# Ae2 (Anion exchange protein) in Drosophila melanogaster [Q9VT48]

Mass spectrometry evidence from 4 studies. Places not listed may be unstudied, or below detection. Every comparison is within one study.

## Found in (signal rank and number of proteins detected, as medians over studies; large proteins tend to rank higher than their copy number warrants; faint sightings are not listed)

• prepupa — #1100 of 6900 (1 study)
• larva — #1700 of 5100 (2 studies, 440 to 2900)

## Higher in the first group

• P. entomophila infection (16 h) vs uninfected [dissected guts of adult female Drosophila melanogaster]: 1.6-fold (n=5)

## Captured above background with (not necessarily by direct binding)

• dSTING-MiniTurbo pull-down vs EGFP control [streptavidin pull-downs of biotinylated proteins from Drosophila S2 cells]: 3-fold (n=6)